**Aspartate aminotransferase, cytoplasmic (aat2), Schizosaccharomyces pombe**

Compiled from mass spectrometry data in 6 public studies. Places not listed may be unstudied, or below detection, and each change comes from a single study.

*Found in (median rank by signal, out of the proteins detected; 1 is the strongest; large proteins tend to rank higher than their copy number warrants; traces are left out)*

* cultured cells  no. 260 of 1800 (4 studies, 27 to 490)

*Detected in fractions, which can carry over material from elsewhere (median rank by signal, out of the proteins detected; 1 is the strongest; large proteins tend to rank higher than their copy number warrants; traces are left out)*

* cultured cells, culture medium  no. 540 of 2800 (1 study)

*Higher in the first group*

* phosphate-free medium for 24 h vs before starvation, in Schizosaccharomyces pombe whole-cell lysates: 1.3-fold
* phosphate starvation for 12 h vs phosphate-replete medium, in culture medium of Schizosaccharomyces pombe cells grown in defined synthetic medium for 12 h: 4.6-fold (n=3)

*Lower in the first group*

* thiamine (6 h, slp1 repression) vs 0 h, in fission yeast p41-nmt1:slp1 cells grown in EMM: 1.9-fold (n=4)